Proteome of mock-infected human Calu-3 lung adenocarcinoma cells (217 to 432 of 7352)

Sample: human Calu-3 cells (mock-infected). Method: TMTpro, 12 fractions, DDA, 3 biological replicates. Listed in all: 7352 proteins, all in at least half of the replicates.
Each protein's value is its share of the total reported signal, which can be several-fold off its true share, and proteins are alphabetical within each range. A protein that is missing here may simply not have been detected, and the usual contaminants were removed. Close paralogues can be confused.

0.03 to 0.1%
AARS1 (Alanine--tRNA ligase, cytoplasmic); ACACA (Acetyl-CoA carboxylase 1); ACAD9 (Complex I assembly factor ACAD9, mitochondrial); ACIN1 (Apoptotic chromatin condensation inducer in the nucleus); ACLY (ATP-citrate synthase); ACSL3 (Fatty acid CoA ligase Acsl3); ACSL4 (Long-chain-fatty-acid--CoA ligase 4); ACTN1 (Alpha-actinin-1); ADAR (Double-stranded RNA-specific adenosine deaminase); AFG3L2 (Mitochondrial inner membrane m-AAA protease component AFG3L2); AGPS (Alkyldihydroxyacetonephosphate synthase, peroxisomal); AGR2 (Anterior gradient protein 2 homolog); AHNAK2 (Protein AHNAK2); AIFM1 (Apoptosis-inducing factor 1, mitochondrial); ALDH18A1 (Delta-1-pyrroline-5-carboxylate synthase); ALDH2 (Aldehyde dehydrogenase, mitochondrial); ALDH7A1 (Alpha-aminoadipic semialdehyde dehydrogenase).
ANXA5 (Annexin A5); AP2M1 (AP-2 complex subunit mu); ASPH (Aspartyl/asparaginyl beta-hydroxylase); ATL3 (Atlastin-3); ATP5IF1 (ATPase inhibitor, mitochondrial); ATP5PD (ATP synthase peripheral stalk subunit d, mitochondrial); BCLAF1 (Bcl-2-associated transcription factor 1); CALM3 (Calmodulin-3); CAND1 (Cullin-associated NEDD8-dissociated protein 1); CAPN1 (Calpain-1 catalytic subunit); CBX5 (Chromobox protein homolog 5); CCAR2 (Cell cycle and apoptosis regulator protein 2); CCT2 (T-complex protein 1 subunit beta); CCT3 (T-complex protein 1 subunit gamma); CCT4 (T-complex protein 1 subunit delta); CD44 (CD44 antigen); CDC42 (Cell division control protein 42 homolog).
CDC5L (Cell division cycle 5-like protein); CGN (Cingulin); CHD4 (Chromodomain-helicase-DNA-binding protein 4); COPA (Coatomer subunit alpha); COPB2 (Coatomer subunit beta'); COX4I1 (Cytochrome c oxidase subunit 4 isoform 1, mitochondrial); CSE1L (Exportin-2); CTNND1 (Catenin delta-1); CYB5R3 (NADH-cytochrome b5 reductase 3); CYCS (Cytochrome c); DBN1 (Drebrin); DDOST (Dolichyl-diphosphooligosaccharide--protein glycosyltransferase 48 kDa subunit); DDX1 (ATP-dependent RNA helicase DDX1); DDX17 (Probable ATP-dependent RNA helicase DDX17); DDX27 (Probable ATP-dependent RNA helicase DDX27); DDX3X (ATP-dependent RNA helicase DDX3X); DHCR24 (Delta(24)-sterol reductase).
DLD (Dihydrolipoyl dehydrogenase, mitochondrial); DLST (Dihydrolipoyllysine-residue succinyltransferase component of 2-oxoglutarate dehydrogenase complex, mitochondrial); DPP4 (Dipeptidyl peptidase 4); DSG2 (Desmoglein-2); EBNA1BP2 (Probable rRNA-processing protein EBP2); ECHS1 (Enoyl-CoA hydratase, mitochondrial); EEF1G (Elongation factor 1-gamma); EFTUD2 (116 kDa U5 small nuclear ribonucleoprotein component); EIF3A (Eukaryotic translation initiation factor 3 subunit A); EIF4A3 (Eukaryotic initiation factor 4A-III); ELAVL1 (ELAV-like protein 1); EPB41L2 (Band 4.1-like protein 2); EPCAM (Epithelial cell adhesion molecule); ERGIC1 (Endoplasmic reticulum-Golgi intermediate compartment protein 1); ERLIN2 (Erlin-2); ERO1A (ERO1-like protein alpha); ERP29 (Endoplasmic reticulum resident protein 29).
FAM3C (Protein FAM3C); FDFT1 (Squalene synthase); FUBP1 (Far upstream element-binding protein 1); GCN1 (Stalled ribosome sensor GCN1); GLG1 (Golgi apparatus protein 1); GPD2 (Glycerol-3-phosphate dehydrogenase, mitochondrial); GPI (Glucose-6-phosphate isomerase); GRB7 (Growth factor receptor-bound protein 7); GSTP1 (Glutathione S-transferase P); GTF2I (General transcription factor II-I); HADH (Hydroxyacyl-coenzyme A dehydrogenase, mitochondrial); HCFC1 (Host cell factor 1); HDGF (Hepatoma-derived growth factor); HMOX2 (Heme oxygenase 2); HNRNPDL (Heterogeneous nuclear ribonucleoprotein D-like); HNRNPH3 (Heterogeneous nuclear ribonucleoprotein H3); HNRNPUL1 (Heterogeneous nuclear ribonucleoprotein U-like protein 1).
HNRNPUL2 (Heterogeneous nuclear ribonucleoprotein U-like protein 2); HSD17B10 (3-hydroxyacyl-CoA dehydrogenase type-2); HSD17B12 (Very-long-chain 3-oxoacyl-CoA reductase); HSPH1 (Heat shock protein 105 kDa); IDH3A (Isocitrate dehydrogenase [NAD] subunit alpha, mitochondrial); ITGA2 (Integrin alpha-2); ITGA6 (Integrin alpha-6); ITGAV (Integrin alpha-V); KARS1 (Lysine--tRNA ligase); KHSRP (Far upstream element-binding protein 2); KPNB1 (Importin subunit beta-1); LAD1 (Ladinin-1); LAMB1 (Laminin subunit beta-1); LASP1 (LIM and SH3 domain protein 1); LONP1 (Lon protease homolog, mitochondrial); MACF1 (Microtubule-actin cross-linking factor 1, isoforms 1/2/3/4/5); MANF (Mesencephalic astrocyte-derived neurotrophic factor).
MAOB (Amine oxidase [flavin-containing] B); MAP4 (Microtubule-associated protein 4); MCCC2 (Methylcrotonoyl-CoA carboxylase beta chain, mitochondrial); MCM3 (DNA replication licensing factor MCM3); MCM4 (DNA replication licensing factor MCM4); MCM5 (DNA replication licensing factor MCM5); MYBBP1A (Myb-binding protein 1A); MYH14 (Myosin-14); NASP (Nuclear autoantigenic sperm protein); NAT10 (RNA cytidine acetyltransferase); NNT (NAD(P) transhydrogenase, mitochondrial); NOLC1 (Nucleolar and coiled-body phosphoprotein 1); NOP2 (28S rRNA (cytosine(4447)-C(5))-methyltransferase); NPEPPS (Puromycin-sensitive aminopeptidase); NUP205 (Nuclear pore complex protein Nup205); NUP93 (Nuclear pore complex protein Nup93); OCIAD2 (OCIA domain-containing protein 2).
OGDH (2-oxoglutarate dehydrogenase complex component E1); OPA1 (Dynamin-like GTPase OPA1, mitochondrial); PA2G4 (Proliferation-associated protein 2G4); PABPC1 (Polyadenylate-binding protein 1); PARK7 (Parkinson disease protein 7); PDCD11 (Protein RRP5 homolog); PDHA1 (Pyruvate dehydrogenase E1 component subunit alpha, somatic form, mitochondrial); PDHB (Pyruvate dehydrogenase E1 component subunit beta, mitochondrial); PKP2 (Plakophilin-2); PNPT1 (Polyribonucleotide nucleotidyltransferase 1, mitochondrial); POR (NADPH--cytochrome P450 reductase); PPA2 (Inorganic pyrophosphatase 2, mitochondrial); PRDX4 (Peroxiredoxin-4); PRMT1 (Protein arginine N-methyltransferase 1); PRPF19 (Pre-mRNA-processing factor 19); PRPF6 (Pre-mRNA-processing factor 6); PSMD1 (26S proteasome non-ATPase regulatory subunit 1).
PSMD2 (26S proteasome non-ATPase regulatory subunit 2); PSMD3 (26S proteasome non-ATPase regulatory subunit 3); PUF60 (Poly(U)-binding-splicing factor PUF60); RACK1 (Small ribosomal subunit protein RACK1); RAD50 (DNA repair protein RAD50); RAN (GTP-binding nuclear protein Ran); RANBP2 (E3 SUMO-protein ligase RanBP2); RANGAP1 (Ran GTPase-activating protein 1); RARS1 (Arginine--tRNA ligase, cytoplasmic); RBM25 (RNA-binding protein 25); RBMX (RNA-binding motif protein, X chromosome); RCC1 (Regulator of chromosome condensation); REEP5 (Receptor expression-enhancing protein 5); RPL12 (Large ribosomal subunit protein uL11); RPL17 (Large ribosomal subunit protein uL22); RPL19 (Large ribosomal subunit protein eL19); RPL23 (Large ribosomal subunit protein uL14).
RPL23A (Large ribosomal subunit protein uL23); RPL28 (Large ribosomal subunit protein eL28); RPL5 (Large ribosomal subunit protein uL18); RPL8 (Large ribosomal subunit protein uL2); RPLP0 (Large ribosomal subunit protein uL10); RPLP2 (Large ribosomal subunit protein P2); RPN2 (Dolichyl-diphosphooligosaccharide--protein glycosyltransferase subunit 2); RPS13 (Small ribosomal subunit protein uS15); RPS16 (Small ribosomal subunit protein uS9); RPS17 (Small ribosomal subunit protein eS17); RPS19 (Small ribosomal subunit protein eS19); RPS7 (Small ribosomal subunit protein eS7); RUVBL1 (RuvB-like 1); RUVBL2 (RuvB-like 2); S100A11 (Protein S100-A11); SCARB2 (Lysosome membrane protein 2); SCP2 (Sterol carrier protein 2).
SDF4 (45 kDa calcium-binding protein); SDHA (Succinate dehydrogenase [ubiquinone] flavoprotein subunit, mitochondrial); SEPTIN9 (Septin-9); SERPINH1 (Serpin H1); SF3A3 (Splicing factor 3A subunit 3); SGPL1 (Sphingosine-1-phosphate lyase 1); SLC25A1 (Tricarboxylate transport protein, mitochondrial); SLC25A24 (Mitochondrial adenyl nucleotide antiporter SLC25A24); SMARCA5 (SWI/SNF-related matrix-associated actin-dependent regulator of chromatin subfamily A member 5); SMC1A (Structural maintenance of chromosomes protein 1A); SMC3 (Structural maintenance of chromosomes protein 3); SND1 (Staphylococcal nuclease domain-containing protein 1); SNRPD2 (Small nuclear ribonucleoprotein Sm D2); SOD2 (Superoxide dismutase [Mn], mitochondrial); SPCS2 (Signal peptidase complex subunit 2); SQOR (Sulfide:quinone oxidoreductase, mitochondrial); SRPRB (Signal recognition particle receptor subunit beta).
SRSF1 (Serine/arginine-rich splicing factor 1); SRSF6 (Serine/arginine-rich splicing factor 6); SSBP1 (Single-stranded DNA-binding protein, mitochondrial); STT3A (Dolichyl-diphosphooligosaccharide--protein glycosyltransferase subunit STT3A); SUCLG2 (Succinate--CoA ligase [GDP-forming] subunit beta, mitochondrial); SYNCRIP (Heterogeneous nuclear ribonucleoprotein Q); SYNE2 (Nesprin-2); TAGLN2 (Transgelin-2); TALDO1 (Transaldolase); TBRG4 (FAST kinase domain-containing protein 4); TCP1 (T-complex protein 1 subunit alpha); THEM6 (Protein THEM6); TLN1 (Talin-1); TMED7 (Transmembrane emp24 domain-containing protein 7); TMPO (Lamina-associated polypeptide 2, isoform alpha); TMX1 (Thioredoxin-related transmembrane protein 1); TOMM40 (Mitochondrial import receptor subunit TOM40 homolog).
TOMM70 (Mitochondrial import receptor subunit TOM70); TOP2B (DNA topoisomerase 2-beta); TRA2B (Transformer-2 protein homolog beta); TSPO (Translocator protein); U2AF2 (Splicing factor U2AF 65 kDa subunit); UBA1 (Ubiquitin-like modifier-activating enzyme 1); UQCRB (Cytochrome b-c1 complex subunit 7); VAPB (Vesicle-associated membrane protein-associated protein B/C); VARS1 (Valine--tRNA ligase); WDR1 (WD repeat-containing protein 1); YWHAE (14-3-3 protein epsilon); ZMPSTE24 (CAAX prenyl protease 1 homolog).